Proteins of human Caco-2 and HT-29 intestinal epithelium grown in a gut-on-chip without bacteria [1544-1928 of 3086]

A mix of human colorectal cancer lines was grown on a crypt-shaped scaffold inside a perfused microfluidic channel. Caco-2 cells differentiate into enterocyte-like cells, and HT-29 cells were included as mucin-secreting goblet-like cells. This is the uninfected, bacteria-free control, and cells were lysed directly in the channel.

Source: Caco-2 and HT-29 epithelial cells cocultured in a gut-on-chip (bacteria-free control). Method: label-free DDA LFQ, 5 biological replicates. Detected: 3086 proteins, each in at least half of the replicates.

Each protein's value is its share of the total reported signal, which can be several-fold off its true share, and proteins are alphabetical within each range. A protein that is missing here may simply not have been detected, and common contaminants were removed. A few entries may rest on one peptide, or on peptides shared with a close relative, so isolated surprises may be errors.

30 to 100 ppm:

| gene name | name |
| --- | --- |
| A1CF | APOBEC1 complementation factor |
| AAAS | Aladin |
| AASDHPPT | L-aminoadipate-semialdehyde dehydrogenase-phosphopantetheinyl transferase |
| ABCB6 | ATP-binding cassette sub-family B member 6 |
| ABCC2 | ATP-binding cassette sub-family C member 2 |
| ABHD12 | Lysophosphatidylserine lipase ABHD12 |
| ABI1 | Abl interactor 1 |
| ACBD3 | Golgi resident protein GCP60 |
| ACIN1 | Apoptotic chromatin condensation inducer in the nucleus |
| ADI1 | Acireductone dioxygenase |
| AGRN | Agrin |
| AIP | AH receptor-interacting protein |
| AK3 | GTP:AMP phosphotransferase AK3, mitochondrial |
| ALDH5A1 | Succinate-semialdehyde dehydrogenase, mitochondrial |
| ANKHD1 | Ankyrin repeat and KH domain-containing protein 1 |
| AP1S1 | AP-1 complex subunit sigma-1A |
| AP2A1 | AP-2 complex subunit alpha-1 |
| AP3M1 | AP-3 complex subunit mu-1 |
| APLP2 | Amyloid beta precursor like protein 2 |
| APOBEC3B | DNA dC->dU-editing enzyme APOBEC-3B |
| AQR | RNA helicase aquarius |
| ARF5 | ADP-ribosylation factor 5 |
| ARFGAP1 | ADP-ribosylation factor GTPase-activating protein 1 |
| ARFGEF2 | Brefeldin A-inhibited guanine nucleotide-exchange protein 2 |
| ARHGAP35 | Rho GTPase-activating protein 35 |
| ARID1A | AT-rich interactive domain-containing protein 1A |
| ARL8B | ADP-ribosylation factor-like protein 8B |
| ARPC1A | Actin-related protein 2/3 complex subunit 1A |
| ARPC5 | Actin-related protein 2/3 complex subunit 5 |
| ATE1 | Arginyl-tRNA--protein transferase 1 |
| ATL2 | Atlastin-2 |
| ATP5PF | ATP synthase peripheral stalk subunit F6, mitochondrial |
| ATP6V0A1 | V-type proton ATPase 116 kDa subunit a 1 |
| ATP6V1E1 | V-type proton ATPase subunit E 1 |
| ATP6V1G1 | V-type proton ATPase subunit G 1 |
| ATXN2L | Ataxin-2-like protein |
| BAX | Apoptosis regulator BAX |
| BCAS2 | Pre-mRNA-splicing factor SPF27 |
| BCS1L | Mitochondrial chaperone BCS1 |
| BDH2 | Dehydrogenase/reductase SDR family member 6 |
| BID | BH3-interacting domain death agonist |
| BTF3L4 | Transcription factor BTF3 homolog 4 |
| CA2 | Carbonic anhydrase 2 |
| CAB39 | Calcium-binding protein 39 |
| CAPG | Macrophage-capping protein |
| CAPN5 | Calpain-5 |
| CASP6 | Caspase-6 |
| CASP8 | Caspase-8 |
| CBX1 | Chromobox protein homolog 1 |
| CBX5 | Chromobox protein homolog 5 |
| CD44 | CD44 antigen |
| CD9 | CD9 antigen |
| CDC73 | Parafibromin |
| CDK11B | Cyclin-dependent kinase 11B |
| CDK2 | Cyclin-dependent kinase 2 |
| CENPV | Centromere protein V |
| CFDP1 | Craniofacial development protein 1 |
| CHERP | Calcium homeostasis endoplasmic reticulum protein |
| CHLSN | Protein cholesin |
| CISD1 | CDGSH iron-sulfur domain-containing protein 1 |
| CISD2 | CDGSH iron-sulfur domain-containing protein 2 |
| CLDN3 | Claudin-3 |
| CLPTM1 | Putative lipid scramblase CLPTM1 |
| CLU | Clusterin |
| CMAS | N-acylneuraminate cytidylyltransferase |
| CMBL | Carboxymethylenebutenolidase homolog |
| CNIH4 | Protein cornichon homolog 4 |
| CNN3 | Calponin-3 |
| CNP | 2',3'-cyclic-nucleotide 3'-phosphodiesterase |
| COQ8A | Atypical kinase COQ8A, mitochondrial |
| CPSF1 | Cleavage and polyadenylation specificity factor subunit 1 |
| CPT1A | Carnitine O-palmitoyltransferase 1, liver isoform |
| CRABP2 | Cellular retinoic acid-binding protein 2 |
| CSK | Tyrosine-protein kinase CSK |
| CSNK1A1 | Casein kinase I isoform alpha |
| CSRP1 | Cysteine and glycine-rich protein 1 |
| CTBP1 | C-terminal-binding protein 1 |
| CTR9 | RNA polymerase-associated protein CTR9 homolog |
| CUL3 | Cullin-3 |
| CYP27A1 | Sterol 26-hydroxylase, mitochondrial |
| CZIB | CXXC motif containing zinc binding protein |
| DDC | Aromatic-L-amino-acid decarboxylase |
| DDI2 | Protein DDI1 homolog 2 |
| DDX10 | Probable ATP-dependent RNA helicase DDX10 |
| DDX52 | Probable ATP-dependent RNA helicase DDX52 |
| DDX56 | Probable ATP-dependent RNA helicase DDX56 |
| DERL1 | Derlin-1 |
| DFFA | DNA fragmentation factor subunit alpha |
| DGAT1 | Diacylglycerol O-acyltransferase 1 |
| DHFR | Dihydrofolate reductase |
| DHRS7 | Dehydrogenase/reductase SDR family member 7 |
| DHX30 | ATP-dependent RNA helicase DHX30 |
| DLG1 | Disks large homolog 1 |
| DNAJC13 | DnaJ homolog subfamily C member 13 |
| DNAJC2 | DnaJ homolog subfamily C member 2 |
| DNAJC7 | DnaJ homolog subfamily C member 7 |
| DNAJC8 | DnaJ homolog subfamily C member 8 |
| DRG2 | Developmentally-regulated GTP-binding protein 2 |
| DUSP3 | Dual specificity protein phosphatase 3 |
| DYNC1LI1 | Cytoplasmic dynein 1 light intermediate chain 1 |
| DYNLRB1 | Dynein light chain roadblock-type 1 |
| EIF2AK2 | Interferon-induced, double-stranded RNA-activated protein kinase |
| EIF2B4 | Translation initiation factor eIF2B subunit delta |
| EIF4E | Eukaryotic translation initiation factor 4E |
| ELOC | Elongin-C |
| EPB41L2 | Band 4.1-like protein 2 |
| EPB41L5 | Band 4.1-like protein 5 |
| EPS8 | Epidermal growth factor receptor kinase substrate 8 |
| EPS8L1 | Epidermal growth factor receptor kinase substrate 8-like protein 1 |
| ERLIN1 | Erlin-1 |
| ERLIN2 | Erlin-2 |
| ESYT2 | Extended synaptotagmin-2 |
| EWSR1 | RNA-binding protein EWS |
| EXOSC2 | Exosome complex component RRP4 |
| FAHD2A | Oxaloacetate tautomerase FAHD2A, mitochondrial |
| FAM50A | Protein FAM50A |
| FAM98B | Protein FAM98B |
| FBLL1 | RNA 2'-O-methyltransferase FBLL1 |
| FBLN1 | Fibulin-1 |
| FIP1L1 | Pre-mRNA 3'-end-processing factor FIP1 |
| FKBP11 | Peptidyl-prolyl cis-trans isomerase FKBP11 |
| FKBP5 | Peptidyl-prolyl cis-trans isomerase FKBP5 |
| FKBP8 | Peptidyl-prolyl cis-trans isomerase FKBP8 |
| FLOT2 | Flotillin-2 |
| FNTA | Protein farnesyltransferase/geranylgeranyltransferase type-1 subunit alpha |
| GAPVD1 | GTPase-activating protein and VPS9 domain-containing protein 1 |
| GAR1 | H/ACA ribonucleoprotein complex subunit 1 |
| GCHFR | GTP cyclohydrolase 1 feedback regulatory protein |
| GCSH | Glycine cleavage system H protein, mitochondrial |
| GET4 | Golgi to ER traffic protein 4 homolog |
| GMPPA | Mannose-1-phosphate guanylyltransferase regulatory subunit alpha |
| GNA11 | Guanine nucleotide-binding protein subunit alpha-11 |
| GNAI2 | Guanine nucleotide-binding protein G(i) subunit alpha-2 |
| GNL1 | Guanine nucleotide-binding protein-like 1 |
| GNS | N-acetylglucosamine-6-sulfatase |
| GOLPH3 | Golgi phosphoprotein 3 |
| GPS1 | COP9 signalosome complex subunit 1 |
| GRWD1 | Glutamate-rich WD repeat-containing protein 1 |
| GTF2F1 | General transcription factor IIF subunit 1 |
| GUSB | Beta-glucuronidase |
| HAAO | 3-hydroxyanthranilate 3,4-dioxygenase |
| HDHD3 | Haloacid dehalogenase-like hydrolase domain-containing protein 3 |
| HKDC1 | Hexokinase HKDC1 |
| HMGB2 | High mobility group protein B2 |
| HMGCL | Hydroxymethylglutaryl-CoA lyase, mitochondrial |
| HOOK1 | Protein Hook homolog 1 |
| HSPA14 | Heat shock 70 kDa protein 14 |
| HSPA4L | Heat shock 70 kDa protein 4L |
| HSPBP1 | Hsp70-binding protein 1 |
| IK | Protein Red |
| INF2 | Inverted formin-2 |
| ISOC2 | Isochorismatase domain-containing protein 2 |
| IST1 | IST1 homolog |
| IVD | Isovaleryl-CoA dehydrogenase, mitochondrial |
| KDM3B | Lysine-specific demethylase 3B |
| KGD4 | Alpha-ketoglutarate dehydrogenase component 4 |
| KIF21A | Kinesin-like protein KIF21A |
| KIFBP | KIF-binding protein |
| L2HGDH | L-2-hydroxyglutarate dehydrogenase, mitochondrial |
| LAMC1 | Laminin subunit gamma-1 |
| LAMP1 | Lysosome-associated membrane glycoprotein 1 |
| LAMP2 | Lysosome-associated membrane glycoprotein 2 |
| LAMTOR3 | Ragulator complex protein LAMTOR3 |
| LGALS2 | Galectin-2 |
| LIG1 | DNA ligase 1 |
| LIG3 | DNA ligase 3 |
| LRRFIP1 | Leucine-rich repeat flightless-interacting protein 1 |
| LSM14B | Protein LSM14 homolog B |
| LSM2 | U6 snRNA-associated Sm-like protein LSm2 |
| LSM3 | U6 snRNA-associated Sm-like protein LSm3 |
| LSR | Lipolysis-stimulated lipoprotein receptor |
| LYAR | Cell growth-regulating nucleolar protein |
| LYPLA1 | Acyl-protein thioesterase 1 |
| LYPLA2 | Acyl-protein thioesterase 2 |
| MANF | Mesencephalic astrocyte-derived neurotrophic factor |
| MAOA | Amine oxidase [flavin-containing] A |
| MAPK14 | Mitogen-activated protein kinase 14 |
| MAVS | Mitochondrial antiviral-signaling protein |
| MCU | Calcium uniporter protein, mitochondrial |
| MDN1 | Midasin |
| MEAK7 | MTOR-associated protein MEAK7 |
| MEMO1 | Protein MEMO1 |
| MFGE8 | Lactadherin |
| MOB1A | MOB kinase activator 1A |
| MPI | Mannose-6-phosphate isomerase |
| MRPL1 | Large ribosomal subunit protein uL1m |
| MRPL13 | Large ribosomal subunit protein uL13m |
| MRPL19 | Large ribosomal subunit protein bL19m |
| MRPL23 | Large ribosomal subunit protein uL23m |
| MRPL3 | Large ribosomal subunit protein uL3m |
| MRPL37 | Large ribosomal subunit protein mL37 |
| MRPL38 | Large ribosomal subunit protein mL38 |
| MRPL39 | Large ribosomal subunit protein mL39 |
| MRPL41 | Large ribosomal subunit protein mL41 |
| MRPL44 | Large ribosomal subunit protein mL44 |
| MRPL45 | Large ribosomal subunit protein mL45 |
| MRPL46 | Large ribosomal subunit protein mL46 |
| MRPL47 | Large ribosomal subunit protein uL29m |
| MRPL9 | Large ribosomal subunit protein bL9m |
| MRPS27 | Small ribosomal subunit protein mS27 |
| MRPS31 | Small ribosomal subunit protein mS31 |
| MRPS7 | Small ribosomal subunit protein uS7m |
| MRPS9 | Small ribosomal subunit protein uS9m |
| MRRF | Ribosome-recycling factor, mitochondrial |
| MRTO4 | mRNA turnover protein 4 homolog |
| MSI2 | RNA-binding protein Musashi homolog 2 |
| MSMO1 | Methylsterol monooxygenase 1 |
| MTA1 | Metastasis-associated protein MTA1 |
| MTA3 | Metastasis-associated protein MTA3 |
| MTDH | Protein LYRIC |
| MTHFD2 | Bifunctional methylenetetrahydrofolate dehydrogenase/cyclohydrolase, mitochondrial |
| MTPN | Myotrophin |
| NAA10 | N-alpha-acetyltransferase 10 |
| NAA25 | N-alpha-acetyltransferase 25, NatB auxiliary subunit |
| NAA50 | N-alpha-acetyltransferase 50 |
| NAE1 | NEDD8-activating enzyme E1 regulatory subunit |
| NAGK | N-acetyl-D-glucosamine kinase |
| NAPRT | Nicotinate phosphoribosyltransferase |
| NARS2 | Asparaginyl-tRNA synthetase |
| NCAPG | Condensin complex subunit 3 |
| NCAPH | Condensin complex subunit 2 |
| NDUFA10 | NADH dehydrogenase [ubiquinone] 1 alpha subcomplex subunit 10, mitochondrial |
| NDUFV1 | NADH dehydrogenase [ubiquinone] flavoprotein 1, mitochondrial |
| NDUFV2 | NADH dehydrogenase [ubiquinone] flavoprotein 2, mitochondrial |
| NELFCD | Negative elongation factor C/D |
| NHP2 | H/ACA ribonucleoprotein complex subunit 2 |
| NIPSNAP3A | Protein NipSnap homolog 3A |
| NOC2L | Nucleolar complex protein 2 homolog |
| NOC4L | Nucleolar complex protein 4 homolog |
| NOSIP | Nitric oxide synthase-interacting protein |
| NPLOC4 | Nuclear protein localization protein 4 homolog |
| NRAS | GTPase NRas |
| NRBP1 | Nuclear receptor-binding protein |
| NT5DC1 | 5'-nucleotidase domain-containing protein 1 |
| NTPCR | Cancer-related nucleoside-triphosphatase |
| NUDT4 | Diphosphoinositol polyphosphate phosphohydrolase 2 |
| NUDT9 | ADP-ribose pyrophosphatase, mitochondrial |
| NUP54 | Nucleoporin p54 |
| NUP62 | Nuclear pore glycoprotein p62 |
| OGFR | Opioid growth factor receptor |
| OSGEP | tRNA N6-adenosine threonylcarbamoyltransferase |
| PAPOLA | Poly(A) polymerase alpha |
| PAPSS2 | Bifunctional 3'-phosphoadenosine 5'-phosphosulfate synthase 2 |
| PC | Pyruvate carboxylase, mitochondrial |
| PECR | Peroxisomal trans-2-enoyl-CoA reductase |
| PELP1 | Proline-, glutamic acid- and leucine-rich protein 1 |
| PFDN2 | Prefoldin subunit 2 |
| PFDN5 | Prefoldin subunit 5 |
| PFDN6 | Prefoldin subunit 6 |
| PGAM5 | Serine/threonine-protein phosphatase PGAM5, mitochondrial |
| PHPT1 | 14 kDa phosphohistidine phosphatase |
| PIGS | GPI-anchor transamidase component PIGS |
| PITPNA | Phosphatidylinositol transfer protein alpha isoform |
| PITPNB | Phosphatidylinositol transfer protein beta isoform |
| PLOD3 | Multifunctional procollagen lysine hydroxylase and glycosyltransferase LH3 |
| POGZ | Pogo transposable element with ZNF domain |
| POLD1 | DNA polymerase delta catalytic subunit |
| POLR1C | DNA-directed RNA polymerases I and III subunit RPAC1 |
| POLR2A | DNA-directed RNA polymerase II subunit RPB1 |
| POLR2C | DNA-directed RNA polymerase II subunit RPB3 |
| POLR2H | DNA-directed RNA polymerases I, II, and III subunit RPABC3 |
| PPL | Periplakin |
| PPP1R8 | Nuclear inhibitor of protein phosphatase 1 |
| PRKAA1 | 5'-AMP-activated protein kinase catalytic subunit alpha-1 |
| PRKCD | Protein kinase C delta type |
| PRKCI | Protein kinase C iota type |
| PRPF4 | U4/U6 small nuclear ribonucleoprotein Prp4 |
| PRPSAP2 | Phosphoribosyl pyrophosphate synthase-associated protein 2 |
| PRRC1 | Protein PRRC1 |
| PSMF1 | Proteasome inhibitor PI31 subunit |
| PSMG1 | Proteasome assembly chaperone 1 |
| PTK7 | Inactive tyrosine-protein kinase 7 |
| PTPRF | Receptor-type tyrosine-protein phosphatase F |
| PUDP | Pseudouridine-5'-phosphatase |
| PUM3 | Pumilio homolog 3 |
| PURA | Transcriptional activator protein Pur-alpha |
| PUS1 | Pseudouridylate synthase 1 homolog |
| PYCR2 | Pyrroline-5-carboxylate reductase 2 |
| RAB11B | Ras-related protein Rab-11B |
| RAB5B | Ras-related protein Rab-5B |
| RABL6 | Rab-like protein 6 |
| RAC1 | Ras-related C3 botulinum toxin substrate 1 |
| RBM10 | RNA-binding protein 10 |
| RBM25 | RNA-binding protein 25 |
| RBP2 | Retinol-binding protein 2 |
| REXO2 | Oligoribonuclease, mitochondrial |
| RGPD3 | RanBP2-like and GRIP domain-containing protein 3 |
| RHEB | GTP-binding protein Rheb |
| RHOT2 | Mitochondrial Rho GTPase 2 |
| RHPN2 | Rhophilin-2 |
| RIDA | 2-iminobutanoate/2-iminopropanoate deaminase |
| RMDN1 | Regulator of microtubule dynamics protein 1 |
| RMDN3 | Regulator of microtubule dynamics protein 3 |
| RNMT | mRNA cap guanine-N(7) methyltransferase |
| RO60 | RNA-binding protein RO60 |
| RPAP3 | RNA polymerase II-associated protein 3 |
| RPF2 | Ribosome production factor 2 homolog |
| RPL35A | Large ribosomal subunit protein eL33 |
| RPP30 | Ribonuclease P protein subunit p30 |
| RRM2 | Ribonucleoside-diphosphate reductase subunit M2 |
| RRP9 | U3 small nucleolar RNA-interacting protein 2 |
| RSF1 | Remodeling and spacing factor 1 |
| S100A16 | Protein S100-A16 |
| S100A4 | Protein S100-A4 |
| SAMHD1 | Deoxynucleoside triphosphate triphosphohydrolase SAMHD1 |
| SAR1B | Small COPII coat GTPase SAR1B |
| SART1 | U4/U6.U5 tri-snRNP-associated protein 1 |
| SCARB1 | Scavenger receptor class B member 1 |
| SDF4 | 45 kDa calcium-binding protein |
| SEC23B | Protein transport protein Sec23B |
| SEH1L | Nucleoporin SEH1 |
| SEL1L | Protein sel-1 homolog 1 |
| SELENBP1 | Methanethiol oxidase |
| SEPTIN10 | Septin-10 |
| SEPTIN8 | Septin-8 |
| SETD3 | Actin-histidine N-methyltransferase |
| SF3A2 | Splicing factor 3A subunit 2 |
| SF3B4 | Splicing factor 3B subunit 4 |
| SH3GL1 | Endophilin-A2 |
| SIAE | Sialate O-acetylesterase |
| SIGMAR1 | Sigma non-opioid intracellular receptor 1 |
| SKIC3 | Superkiller complex protein 3 |
| SLC25A4 | ADP/ATP translocase 1 |
| SMCHD1 | Structural maintenance of chromosomes flexible hinge domain-containing protein 1 |
| SNRPC | U1 small nuclear ribonucleoprotein C |
| SNTB1 | Beta-1-syntrophin |
| SNX12 | Sorting nexin-12 |
| SNX3 | Sorting nexin-3 |
| SON | Protein SON |
| SPCS2 | Signal peptidase complex subunit 2 |
| SRPK1 | SRSF protein kinase 1 |
| SRSF11 | Serine/arginine-rich splicing factor 11 |
| SRSF5 | Serine/arginine-rich splicing factor 5 |
| ST14 | Suppressor of tumorigenicity 14 protein |
| STAT3 | Signal transducer and activator of transcription 3 |
| STT3B | Dolichyl-diphosphooligosaccharide--protein glycosyltransferase subunit STT3B |
| SULT2A1 | Sulfotransferase 2A1 |
| SUMO2 | Small ubiquitin-related modifier 2 |
| SYMPK | Symplekin |
| SYPL1 | Synaptophysin-like protein 1 |
| TBCE | Tubulin-specific chaperone E |
| TFCP2 | Alpha-globin transcription factor CP2 |
| THOC1 | THO complex subunit 1 |
| THOC2 | THO complex subunit 2 |
| THOC6 | THO complex subunit 6 |
| THOP1 | Thimet oligopeptidase |
| THYN1 | Thymocyte nuclear protein 1 |
| TIMM13 | Mitochondrial import inner membrane translocase subunit Tim13 |
| TIMM23 | Mitochondrial import inner membrane translocase subunit Tim23 |
| TLN2 | Talin-2 |
| TMCO1 | Calcium load-activated calcium channel |
| TMED4 | Transmembrane emp24 domain-containing protein 4 |
| TMEM126A | Transmembrane protein 126A |
| TMEM14C | Transmembrane protein 14C |
| TMEM33 | Transmembrane protein 33 |
| TOLLIP | Toll-interacting protein |
| TOP2B | DNA topoisomerase 2-beta |
| TOR1AIP1 | Torsin-1A-interacting protein 1 |
| TPM4 | Tropomyosin alpha-4 chain |
| TRIP10 | Cdc42-interacting protein 4 |
| TRMT6 | tRNA (adenine(58)-N(1))-methyltransferase non-catalytic subunit TRM6 |
| TRNT1 | CCA tRNA nucleotidyltransferase 1, mitochondrial |
| UBXN1 | UBX domain-containing protein 1 |
| UBXN4 | UBX domain-containing protein 4 |
| UCHL5 | Ubiquitin carboxyl-terminal hydrolase isozyme L5 |
| UFD1 | Ubiquitin recognition factor in ER-associated degradation protein 1 |
| UNC45A | Protein unc-45 homolog A |
| UQCRQ | Cytochrome b-c1 complex subunit 8 |
| USP9X | Ubiquitin carboxyl-terminal hydrolase 9X |
| UTP14A | U3 small nucleolar RNA-associated protein 14 homolog A |
| UTP15 | U3 small nucleolar RNA-associated protein 15 homolog |
| UTP4 | U3 small nucleolar RNA-associated protein 4 homolog |
| VPS25 | Vacuolar protein-sorting-associated protein 25 |
| VPS29 | Vacuolar protein sorting-associated protein 29 |
| WBP11 | WW domain-binding protein 11 |
| WDFY1 | WD repeat and FYVE domain-containing protein 1 |
| WDR3 | WD repeat-containing protein 3 |
| WDR5 | WD repeat-containing protein 5 |
| WDR75 | WD repeat-containing protein 75 |
| WDR77 | Methylosome protein WDR77 |
| XPO7 | Exportin-7 |
| XYLB | Xylulose kinase |
| YWHAH | 14-3-3 protein eta |
| ZC3HAV1 | Zinc finger CCCH-type antiviral protein 1 |
| ZNF207 | BUB3-interacting and GLEBS motif-containing protein ZNF207 |